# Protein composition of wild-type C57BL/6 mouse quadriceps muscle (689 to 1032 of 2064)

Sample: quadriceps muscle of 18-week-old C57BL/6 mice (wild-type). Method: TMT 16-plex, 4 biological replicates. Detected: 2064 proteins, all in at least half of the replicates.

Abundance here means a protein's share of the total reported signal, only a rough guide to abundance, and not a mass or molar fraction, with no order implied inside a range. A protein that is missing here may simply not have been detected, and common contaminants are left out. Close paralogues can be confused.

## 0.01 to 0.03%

| symbol | accession | protein |
| --- | --- | --- |
| Abcc9 | P70170 | ATP-binding cassette sub-family C member 9 |
| Abcf2 | Q99LE6 | ATP-binding cassette sub-family F member 2 |
| Acacb | E9Q4Z2 | Acetyl-CoA carboxylase 2 |
| Aco1 | P28271 | Cytoplasmic aconitate hydratase |
| Acot2/Acot1 | Q9QYR9 | Acyl-coenzyme A thioesterase 2, mitochondrial |
| Acp1 | Q9D358 | Low molecular weight phosphotyrosine protein phosphatase |
| Actr1a | P61164 | Alpha-centractin |
| Acyp1 | P56376 | Acylphosphatase-1 |
| Adipoq | Q60994 | Adiponectin |
| Adk | P55264 | Adenosine kinase |
| Afg3l2 | Q8JZQ2 | Mitochondrial inner membrane m-AAA protease component AFG3L2 |
| Aimp1 | P31230 | Aminoacyl tRNA synthase complex-interacting multifunctional protein 1 |
| Ak2 | Q9WTP6 | Adenylate kinase 2, mitochondrial |
| Akr1a1 | Q9JII6 | Aldo-keto reductase family 1 member A1 |
| Akr7a2 | Q8CG76 | Aflatoxin B1 aldehyde reductase member 2 |
| Aldh7a1 | Q9DBF1 | Alpha-aminoadipic semialdehyde dehydrogenase |
| Anxa4 | P97429 | Annexin A4 |
| Ap2a1 | P17426 | AP-2 complex subunit alpha-1 |
| Ap2b1 | Q9DBG3 | AP-2 complex subunit beta |
| Arl6ip5 | Q8R5J9 | PRA1 family protein 3 |
| Atp1a1 | Q8VDN2 | Sodium/potassium-transporting ATPase subunit alpha-1 |
| Atp1b2 | P14231 | Sodium/potassium-transporting ATPase subunit beta-2 |
| Atp5mc1/Atp5mc3/Atp5mc2 | Q9CR84 | ATP synthase F(0) complex subunit C1, mitochondrial |
| Bpnt1 | Q9Z0S1 | 3'(2'),5'-bisphosphate nucleotidase 1 |
| Btf3l4 | Q9CQH7 | Transcription factor BTF3 homolog 4 |
| Calu | O35887 | Calumenin |
| Camk2g | Q923T9 | Calcium/calmodulin-dependent protein kinase type II subunit gamma |
| Capns1 | O88456 | Calpain small subunit 1 |
| Cars1 | Q9ER72 | Cysteine--tRNA ligase, cytoplasmic |
| Casq2 | O09161 | Calsequestrin-2 |
| Cbr1 | P48758 | Carbonyl reductase [NADPH] 1 |
| Cdc42 | P60766 | Cell division control protein 42 homolog |
| Cdh13 | Q9WTR5 | Cadherin-13 |
| Cfl1 | P18760 | Cofilin-1 |
| Chmp4b | Q9D8B3 | Charged multivesicular body protein 4b |
| Cltb | Q6IRU5 | Clathrin light chain B |
| Clybl | Q8R4N0 | Citramalyl-CoA lyase, mitochondrial |
| Cmpk1 | Q9DBP5 | UMP-CMP kinase |
| Cops3 | O88543 | COP9 signalosome complex subunit 3 |
| Coq5 | Q9CXI0 | 2-methoxy-6-polyprenyl-1,4-benzoquinol methylase, mitochondrial |
| Coq6 | Q8R1S0 | Ubiquinone biosynthesis monooxygenase COQ6, mitochondrial |
| Csde1 | Q91W50 | Cold shock domain-containing protein E1 |
| Csrp1 | P97315 | Cysteine and glycine-rich protein 1 |
| Csrp3 | P50462 | Cysteine and glycine-rich protein 3 |
| Cul2 | Q9D4H8 | Cullin-2 |
| Cul3 | Q9JLV5 | Cullin-3 |
| Czib | Q8BHG2 | CXXC motif containing zinc binding protein |
| Dctn2 | Q99KJ8 | Dynactin subunit 2 |
| Ddost | O54734 | Dolichyl-diphosphooligosaccharide--protein glycosyltransferase 48 kDa subunit |
| Dnaja2 | Q9QYJ0 | DnaJ homolog subfamily A member 2 |
| Dnajb4 | Q9D832 | DnaJ homolog subfamily B member 4 |
| Dnajc11 | Q5U458 | DnaJ homolog subfamily C member 11 |
| Dpp3 | Q99KK7 | Dipeptidyl peptidase 3 |
| Eci2 | Q9WUR2 | Enoyl-CoA delta isomerase 2 |
| Ecpas | Q6PDI5 | Proteasome adapter and scaffold protein ECM29 |
| Eef1b | O70251 | Elongation factor 1-beta |
| Ehd1 | Q9WVK4 | EH domain-containing protein 1 |
| Eif3l | Q8QZY1 | Eukaryotic translation initiation factor 3 subunit L |
| Eif4b | Q8BGD9 | Eukaryotic translation initiation factor 4B |
| Eif4e | P63073 | Eukaryotic translation initiation factor 4E |
| Erp44 | Q9D1Q6 | Endoplasmic reticulum resident protein 44 |
| Farsb | Q9WUA2 | Phenylalanine--tRNA ligase beta subunit |
| Fermt2 | Q8CIB5 | Fermitin family homolog 2 |
| Fhod1 | Q6P9Q4 | FH1/FH2 domain-containing protein 1 |
| Fis1 | Q9CQ92 | Mitochondrial fission 1 protein |
| Fitm1 | Q91V79 | Fat storage-inducing transmembrane protein 1 |
| Fkbp1a | P26883 | Peptidyl-prolyl cis-trans isomerase FKBP1A |
| Fmod | P50608 | Fibromodulin |
| Fsd2 | Q8BZ52 | Fibronectin type III and SPRY domain-containing protein 2 |
| G3bp2 | P97379 | Ras GTPase-activating protein-binding protein 2 |
| Gbe1 | Q9D6Y9 | 1,4-alpha-glucan-branching enzyme |
| Gpd1l | Q3ULJ0 | Glycerol-3-phosphate dehydrogenase 1-like protein |
| Gpt2 | Q8BGT5 | Alanine aminotransferase 2 |
| Gpx1 | P11352 | Glutathione peroxidase 1 |
| Grb2 | Q60631 | Growth factor receptor-bound protein 2 |
| Grhpr | Q91Z53 | Glyoxylate reductase/hydroxypyruvate reductase |
| Gsr | P47791 | Glutathione reductase, mitochondrial |
| Gsta4 | P24472 | Glutathione S-transferase A4 |
| H1-2 | P15864 | Histone H1.2 |
| H1-4 | P43274 | Histone H1.4 |
| H1-5 | P43276 | Histone H1.5 |
| Hrc | G5E8J6 | Histidine rich calcium binding protein |
| Hsd17b8 | P50171 | (3R)-3-hydroxyacyl-CoA dehydrogenase |
| Iars2 | Q8BIJ6 | Isoleucine--tRNA ligase, mitochondrial |
| Itgb1 | P09055 | Integrin beta-1 |
| Kera | O35367 | Keratocan |
| Kpna3 | O35344 | Importin subunit alpha-4 |
| Lman1 | Q9D0F3 | Protein ERGIC-53 |
| Lmnb2 | P21619 | Lamin-B2 |
| Lonp1 | Q8CGK3 | Lon protease homolog, mitochondrial |
| Lrrc20 | Q8CI70 | Leucine-rich repeat-containing protein 20 |
| Lypla1 | P97823 | Acyl-protein thioesterase 1 |
| Mapre1 | Q61166 | Microtubule-associated protein RP/EB family member 1 |
| Mccc1 | Q99MR8 | Methylcrotonoyl-CoA carboxylase subunit alpha, mitochondrial |
| Me3 | Q8BMF3 | NADP-dependent malic enzyme, mitochondrial |
| Micos10 | Q7TNS2 | MICOS complex subunit Mic10 |
| Mrpl12 | Q9DB15 | Large ribosomal subunit protein bL12m |
| Mt-Cyb | P00158 | Cytochrome b |
| Mtdh | Q80WJ7 | Protein LYRIC |
| Mvp | Q9EQK5 | Major vault protein |
| Myh15 | E9Q264 | Myosin, heavy chain 15 |
| Myh7b | A2AQP0 | Myosin-7B |
| Myl6b | Q8CI43 | Myosin light chain 6B |
| Myo1c | Q9WTI7 | Unconventional myosin-Ic |
| Myoz3 | Q8R4E4 | Myozenin-3 |
| Nap1l4 | Q78ZA7 | Nucleosome assembly protein 1-like 4 |
| Ndufc2 | Q9CQ54 | NADH dehydrogenase [ubiquinone] 1 subunit C2 |
| Nenf | Q9CQ45 | Neudesin |
| Nexn | Q7TPW1 | Nexilin |
| Nit2 | Q9JHW2 | Omega-amidase NIT2 |
| Npm1 | Q61937 | Nucleophosmin |
| Nqo1 | Q64669 | NAD(P)H dehydrogenase [quinone] 1 |
| Ogn | Q62000 | Mimecan |
| Otub1 | Q7TQI3 | Ubiquitin thioesterase OTUB1 |
| Pa2g4 | P50580 | Proliferation-associated protein 2G4 |
| Pdcd6ip | Q9WU78 | Programmed cell death 6-interacting protein |
| Pdia6 | Q922R8 | Protein disulfide-isomerase A6 |
| Pdp1 | Q3UV70 | [Pyruvate dehydrogenase [acetyl-transferring]]-phosphatase 1, mitochondrial |
| Pfn2 | Q9JJV2 | Profilin-2 |
| Pgls | Q9CQ60 | 6-phosphogluconolactonase |
| Pitrm1 | Q8K411 | Presequence protease, mitochondrial |
| Prkag1 | O54950 | 5'-AMP-activated protein kinase subunit gamma-1 |
| Prps1 | Q9D7G0 | Ribose-phosphate pyrophosphokinase 1 |
| Psma3 | O70435 | Proteasome subunit alpha type-3 |
| Psma6 | Q9QUM9 | Proteasome subunit alpha type-6 |
| Psmc3 | O88685 | 26S proteasome regulatory subunit 6A |
| Psmd11 | Q8BG32 | 26S proteasome non-ATPase regulatory subunit 11 |
| Psmd9 | Q9CR00 | 26S proteasome non-ATPase regulatory subunit 9 |
| Ptgr2 | Q8VDQ1 | Prostaglandin reductase 2 |
| Rab1a | P62821 | Ras-related protein Rab-1A |
| Rab1b | Q9D1G1 | Ras-related protein Rab-1B |
| Rad23a | P54726 | UV excision repair protein RAD23 homolog A |
| Rcn2 | Q8BP92 | Reticulocalbin-2 |
| Rpl10/Rpl10l | Q6ZWV3 | Large ribosomal subunit protein uL16 |
| Rpl13a | P19253 | Large ribosomal subunit protein uL13 |
| Rpl21 | O09167 | Large ribosomal subunit protein eL21 |
| Rpl23 | P62830 | Large ribosomal subunit protein uL14 |
| Rpl26 | P61255 | Large ribosomal subunit protein uL24 |
| Rpl27 | P61358 | Large ribosomal subunit protein eL27 |
| Rpl30 | P62889 | Large ribosomal subunit protein eL30 |
| Rpl31 | P62900 | Large ribosomal subunit protein eL31 |
| Rpl35 | Q6ZWV7 | Large ribosomal subunit protein uL29 |
| Rpl35a | O55142 | Large ribosomal subunit protein eL33 |
| Rpl8 | P62918 | Large ribosomal subunit protein uL2 |
| Rplp0 | P14869 | Large ribosomal subunit protein uL10 |
| Rps13 | P62301 | Small ribosomal subunit protein uS15 |
| Rps16 | P14131 | Small ribosomal subunit protein uS9 |
| Rps20 | P60867 | Small ribosomal subunit protein uS10 |
| Rps6 | P62754 | Small ribosomal subunit protein eS6 |
| Rps6ka3/Rps6ka1 | P18654 | Ribosomal protein S6 kinase alpha-3 |
| Rps9 | Q6ZWN5 | Small ribosomal subunit protein uS4 |
| Rrbp1 | Q99PL5 | Ribosome-binding protein 1 |
| Sacm1l | Q9EP69 | Phosphatidylinositol-3-phosphatase SAC1 |
| Sar1a | P36536 | Small COPII coat GTPase SAR1A |
| Sars1 | P26638 | Serine--tRNA ligase, cytoplasmic |
| Sbk2 | P0C5K1 | Serine/threonine-protein kinase SBK2 |
| Scp2 | P32020 | Sterol carrier protein 2 |
| Sdr39u1 | Q5M8N4 | Epimerase family protein SDR39U1 |
| Sec22b | O08547 | Vesicle-trafficking protein SEC22b |
| Serpinc1 | P32261 | Antithrombin-III |
| Sgcb | P82349 | Beta-sarcoglycan |
| Sgcd | P82347 | Delta-sarcoglycan |
| Sh3kbp1 | Q8R550 | SH3 domain-containing kinase-binding protein 1 |
| Slc37a4 | A0A1L1SUI3 | Solute carrier family 37 (glucose-6-phosphate transporter), member 4 |
| Slmap | Q3URD3 | Sarcolemmal membrane-associated protein |
| Smox | Q99K82 | Spermine oxidase |
| Stat5b/Stat5a | P42232 | Signal transducer and activator of transcription 5B |
| Sun2 | Q8BJS4 | SUN domain-containing protein 2 |
| Tgfbi | P82198 | Transforming growth factor-beta-induced protein ig-h3 |
| Thop1 | Q8C1A5 | Thimet oligopeptidase |
| Tkt | P40142 | Transketolase |
| Tmt1a | Q8C6B0 | Methyltransferase like 7A1 |
| Tns1 | E9Q0S6 | Tensin-1 |
| Tomm70 | Q9CZW5 | Mitochondrial import receptor subunit TOM70 |
| Tuba1b/Tuba1a/Tuba1c | P05213 | Tubulin alpha-1B chain |
| Twf2 | Q9Z0P5 | Twinfilin-2 |
| Ube2d3/Ube2d2b/Ube2d2 | P61079 | Ubiquitin-conjugating enzyme E2 D3 |
| Ube2m | P61082 | NEDD8-conjugating enzyme Ubc12 |
| Uqcr10 | Q8R1I1 | Cytochrome b-c1 complex subunit 9 |
| Usp15 | Q8R5H1 | Ubiquitin carboxyl-terminal hydrolase 15 |
| Usp9x | P70398 | Ubiquitin carboxyl-terminal hydrolase 9X |
| Vwa5a | Q99KC8 | von Willebrand factor A domain-containing protein 5A |
| Wfs1 | P56695 | Wolframin |
| Xirp1 | O70373 | Xin actin-binding repeat-containing protein 1 |
| Ywhah | P68510 | 14-3-3 protein eta |

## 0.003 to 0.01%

| gene | accession | protein name |
| --- | --- | --- |
| 1110002E22Rik | E0CYV9 | Uncharacterized protein C4orf54 homolog |
| Abhd11 | Q8K4F5 | sn-1-specific diacylglycerol lipase ABHD11 |
| Ago2 | Q8CJG0 | Protein argonaute-2 |
| Ahsa1 | Q8BK64 | Activator of 90 kDa heat shock protein ATPase homolog 1 |
| Amd1/Amd2 | P0DMN7 | S-adenosylmethionine decarboxylase proenzyme 1 |
| Ano10 | Q8BH79 | Anoctamin-10 |
| Anxa3 | O35639 | Annexin A3 |
| Ap1b1 | O35643 | AP-1 complex subunit beta-1 |
| Apmap | Q9D7N9 | Adipocyte plasma membrane-associated protein |
| Apoo | Q9DCZ4 | MICOS complex subunit Mic26 |
| Aprt | P08030 | Adenine phosphoribosyltransferase |
| Aqp1 | Q02013 | Aquaporin-1 |
| Arih1 | Q9Z1K5 | E3 ubiquitin-protein ligase ARIH1 |
| Armt1 | A6H630 | Damage-control phosphatase ARMT1 |
| Arpc2 | Q9CVB6 | Actin-related protein 2/3 complex subunit 2 |
| Arpc5l | Q9D898 | Actin-related protein 2/3 complex subunit 5-like protein |
| Art3 | Q8R2G4 | Ecto-ADP-ribosyltransferase 3 |
| Atad3a | Q925I1 | ATPase family AAA domain-containing protein 3A |
| Atox1 | O08997 | Copper transport protein ATOX1 |
| Atp5f1d | Q9D3D9 | ATP synthase F(1) complex subunit delta, mitochondrial |
| Atp5mf | P56135 | ATP synthase F(0) complex subunit f, mitochondrial |
| Atp6v1a | P50516 | V-type proton ATPase catalytic subunit A |
| Banf1 | O54962 | Barrier-to-autointegration factor |
| Bckdha | P50136 | 2-oxoisovalerate dehydrogenase subunit alpha, mitochondrial |
| Bpgm | P15327 | Bisphosphoglycerate mutase |
| Bphl | Q8R164 | Serine hydrolase BPHL |
| Calm3/Calm2/Calm1 | P0DP28 | Calmodulin-3 |
| Camk2a | P11798 | Calcium/calmodulin-dependent protein kinase type II subunit alpha |
| Camk2d | Q6PHZ2 | Calcium/calmodulin-dependent protein kinase type II subunit delta |
| Capg | P24452 | Macrophage-capping protein |
| Capza1 | P47753 | F-actin-capping protein subunit alpha-1 |
| Cast | P51125 | Calpastatin |
| Cdnf | Q8CC36 | Cerebral dopamine neurotrophic factor |
| Chordc1 | Q9D1P4 | Cysteine and histidine-rich domain-containing protein 1 |
| Cnbp | P53996 | CCHC-type zinc finger nucleic acid binding protein |
| Col3a1 | P08121 | Collagen alpha-1(III) chain |
| Col4a2 | P08122 | Collagen alpha-2(IV) chain |
| Cops2 | P61202 | COP9 signalosome complex subunit 2 |
| Coq10a | A0A1W2P7G5 | Coenzyme Q-binding protein COQ10 homolog B, mitochondrial |
| Cox6a1 | P43024 | Cytochrome c oxidase subunit 6A1, mitochondrial |
| Cox7c | P17665 | Cytochrome c oxidase subunit 7C, mitochondrial |
| Cpped1 | Q8BFS6 | Serine/threonine-protein phosphatase CPPED1 |
| Crip2 | Q9DCT8 | Cysteine-rich protein 2 |
| Cryz | P47199 | Quinone oxidoreductase |
| Ctsb | P10605 | Cathepsin B |
| Cul4a | Q3TCH7 | Cullin-4A |
| Dcun1d2 | Q8BZJ7 | DCN1-like protein 2 |
| Ddt | O35215 | D-dopachrome decarboxylase |
| Dnaja4 | Q9JMC3 | DnaJ homolog subfamily A member 4 |
| Dnajb5 | O89114 | DnaJ homolog subfamily B member 5 |
| Dnpep | Q9Z2W0 | Aspartyl aminopeptidase |
| Dpt | Q9QZZ6 | Dermatopontin |
| Dusp23 | Q6NT99 | Dual specificity protein phosphatase 23 |
| Dync1i2 | O88487 | Cytoplasmic dynein 1 intermediate chain 2 |
| Edf1 | Q9JMG1 | Endothelial differentiation-related factor 1 |
| Eif1/Eif1b | P48024 | Eukaryotic translation initiation factor 1 |
| Eif2a | Q8BJW6 | Eukaryotic translation initiation factor 2A |
| Eif2s3y | Q9Z0N2 | Eukaryotic translation initiation factor 2 subunit 3, Y-linked |
| Ensa | P60840 | Alpha-endosulfine |
| Epb41l2 | O70318 | Band 4.1-like protein 2 |
| Fam136a | Q9CR98 | Protein FAM136A |
| Farsa | Q8C0C7 | Phenylalanine--tRNA ligase alpha subunit |
| Flnb | Q80X90 | Filamin-B |
| Fn1 | P11276 | Fibronectin |
| Gc | P21614 | Vitamin D-binding protein |
| Gdi1 | P50396 | Rab GDP dissociation inhibitor alpha |
| Ggct | Q9D7X8 | Gamma-glutamylcyclotransferase |
| Gphn | Q8BUV3 | Gephyrin |
| Gps1 | Q99LD4 | COP9 signalosome complex subunit 1 |
| Hdgf | P51859 | Hepatoma-derived growth factor |
| Hibadh | Q99L13 | 3-hydroxyisobutyrate dehydrogenase, mitochondrial |
| Hikeshi | Q9DD02 | Protein Hikeshi |
| Hmgn2 | P09602 | Non-histone chromosomal protein HMG-17 |
| Hnrnpl | Q8R081 | Heterogeneous nuclear ribonucleoprotein L |
| Homer1 | Q9Z2Y3 | Homer protein homolog 1 |
| Hsdl2 | Q2TPA8 | Hydroxysteroid dehydrogenase-like protein 2 |
| Ide | Q9JHR7 | Insulin-degrading enzyme |
| Igkc | P01837 | Immunoglobulin kappa constant |
| Ilk | O55222 | Scaffold protein ILK |
| Impdh2 | P24547 | Inosine-5'-monophosphate dehydrogenase 2 |
| Ipo7 | Q9EPL8 | Importin-7 |
| Kpnb1 | P70168 | Importin subunit beta-1 |
| Lnpk | Q7TQ95 | Endoplasmic reticulum junction formation protein lunapark |
| Mapkapk2 | P49138 | MAP kinase-activated protein kinase 2 |
| Mapre3 | Q6PER3 | Microtubule-associated protein RP/EB family member 3 |
| Mars1 | Q68FL6 | Methionine--tRNA ligase, cytoplasmic |
| Mavs | Q8VCF0 | Mitochondrial antiviral-signaling protein |
| Mcpt4 | P21812 | Mast cell protease 4 |
| Metap2 | O08663 | Methionine aminopeptidase 2 |
| Msra | Q9D6Y7 | Mitochondrial peptide methionine sulfoxide reductase |
| Mtatp8 | P03930 | ATP synthase F(0) complex subunit 8 |
| Mtx2 | O88441 | Metaxin-2 |
| Mug1 | P28665 | Murinoglobulin-1 |
| Mydgf | Q9CPT4 | Myeloid-derived growth factor |
| Myl12b | Q3THE2 | Myosin regulatory light chain 12B |
| Naa15 | Q80UM3 | N-alpha-acetyltransferase 15, NatA auxiliary subunit |
| Ndufs5 | Q99LY9 | NADH dehydrogenase [ubiquinone] iron-sulfur protein 5 |
| Nedd8 | P29595 | Ubiquitin-like protein NEDD8 |
| Nek7 | Q9ES74 | Serine/threonine-protein kinase Nek7 |
| Nfu1 | Q9QZ23 | NFU1 iron-sulfur cluster scaffold homolog, mitochondrial |
| Nploc4 | P60670 | Nuclear protein localization protein 4 homolog |
| Nsf | P46460 | Vesicle-fusing ATPase |
| Nt5dc3 | Q3UHB1 | 5'-nucleotidase domain-containing protein 3 |
| Nudc | O35685 | Nuclear migration protein nudC |
| Parvb | Q9ES46 | Beta-parvin |
| Pdap1 | Q3UHX2 | 28 kDa heat- and acid-stable phosphoprotein |
| Pdcd5 | P56812 | Programmed cell death protein 5 |
| Pdlim1 | O70400 | PDZ and LIM domain protein 1 |
| Pfkfb1 | P70266 | 6-phosphofructo-2-kinase/fructose-2,6-bisphosphatase 1 |
| Plg | P20918 | Plasminogen |
| Plin3 | Q9DBG5 | Perilipin-3 |
| Pmpca | Q9DC61 | Mitochondrial-processing peptidase subunit alpha |
| Ppa2 | Q91VM9 | Inorganic pyrophosphatase 2, mitochondrial |
| Ppif | Q99KR7 | Peptidyl-prolyl cis-trans isomerase F, mitochondrial |
| Ppp3r1 | Q63810 | Calcineurin subunit B type 1 |
| Ppp5c | Q60676 | Serine/threonine-protein phosphatase 5 |
| Preb | Q9WUQ2 | Guanine nucleotide-exchange factor SEC12 |
| Prx | O55103 | Periaxin |
| Psmb7 | P70195 | Proteasome subunit beta type-7 |
| Psmd13 | Q9WVJ2 | 26S proteasome non-ATPase regulatory subunit 13 |
| Psmd4 | O35226 | 26S proteasome non-ATPase regulatory subunit 4 |
| Psmd7 | P26516 | 26S proteasome non-ATPase regulatory subunit 7 |
| Rab12 | P35283 | Ras-related protein Rab-12 |
| Rab18 | P35293 | Ras-related protein Rab-18 |
| Rab6a | P35279 | Ras-related protein Rab-6A |
| Rnpep | Q8VCT3 | Aminopeptidase B |
| Rpl28 | P41105 | Large ribosomal subunit protein eL28 |
| Rpl29 | P47915 | Large ribosomal subunit protein eL29 |
| Rpl9 | P51410 | Large ribosomal subunit protein uL6 |
| Rps14 | P62264 | Small ribosomal subunit protein uS11 |
| Rps15 | D3YTQ9 | 40S ribosomal protein S15 |
| Rps21 | Q9CQR2 | Small ribosomal subunit protein eS21 |
| Rps28 | P62858 | Small ribosomal subunit protein eS28 |
| Rsu1 | Q01730 | Ras suppressor protein 1 |
| Scn4a | Q9ER60 | Sodium channel protein type 4 subunit alpha |
| Septin7 | O55131 | Septin-7 |
| Sgca | P82350 | Alpha-sarcoglycan |
| Skp1 | Q9WTX5 | S-phase kinase-associated protein 1 |
| Slirp | Q9D8T7 | SRA stem-loop-interacting RNA-binding protein, mitochondrial |
| Smyd2 | Q8R5A0 | N-lysine methyltransferase SMYD2 |
| Snx3 | O70492 | Sorting nexin-3 |
| Spag9 | Q58A65 | C-Jun-amino-terminal kinase-interacting protein 4 |
| Sugt1 | Q9CX34 | Protein SGT1 homolog |
| Svs2 | Q8BS30 |  |
| Tagln2 | Q9WVA4 | Transgelin-2 |
| Tars3 | Q8BLY2 | Threonine--tRNA ligase 2, cytoplasmic |
| Tmed9 | Q99KF1 | Transmembrane emp24 domain-containing protein 9 |
| Tnnt1 | O88346 | Troponin T, slow skeletal muscle |
| Tsg101 | Q61187 | Tumor susceptibility gene 101 protein |
| Txnl1 | Q8CDN6 | Thioredoxin-like protein 1 |
| Ube3a | O08759 | Ubiquitin-protein ligase E3A |
| Uchl3/Uchl4 | Q9JKB1 | Ubiquitin carboxyl-terminal hydrolase isozyme L3 |
| Ufc1 | Q9CR09 | Ubiquitin-fold modifier-conjugating enzyme 1 |
| Ufd1 | P70362 | Ubiquitin recognition factor in ER-associated degradation protein 1 |
| Upf1 | Q9EPU0 | Regulator of nonsense transcripts 1 |
| Uso1 | Q9Z1Z0 | General vesicular transport factor p115 |
| Vars1 | Q9Z1Q9 | Valine--tRNA ligase |
| Vps35 | Q9EQH3 | Vacuolar protein sorting-associated protein 35 |
| Ywhab | Q9CQV8 | 14-3-3 protein beta/alpha |